# CA2 Carbonic anhydrase, Equus caballus [F6YS25]

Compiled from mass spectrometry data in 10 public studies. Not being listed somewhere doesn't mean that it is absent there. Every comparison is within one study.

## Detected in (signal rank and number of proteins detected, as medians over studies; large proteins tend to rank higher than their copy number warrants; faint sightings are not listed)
- right atrium	no. 250 of 3900 (2 studies, 220 to 290)
- left atrium	no. 250 of 3100 (3 studies, 200 to 320)
- left ventricle	no. 300 of 3600 (2 studies, 290 to 320)
- right ventricle	no. 350 of 4600 (1 study)
- deep digital flexor tendon	no. 360 of 3900 (1 study)
- endometrium	no. 260 of 2000 (1 study)
- yolk sac fluid	no. 160 of 660 (1 study)
- superficial digital flexor tendon	no. 590 of 4600 (1 study)
- common digital extensor tendon	no. 620 of 3800 (1 study)
- dental pulp	no. 370 of 880 (1 study)
- articular cartilage	no. 1200 of 3000 (1 study)
- myofibroblasts	no. 1600 of 3200 (1 study)

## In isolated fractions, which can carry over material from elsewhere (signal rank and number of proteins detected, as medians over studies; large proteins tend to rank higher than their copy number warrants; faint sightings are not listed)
- blood plasma, depleted of abundant proteins	no. 140 of 930 (1 study)

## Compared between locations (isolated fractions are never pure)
- Equus caballus; deep digital flexor tendon vs common digital extensor tendon: 1.8x higher (n=19)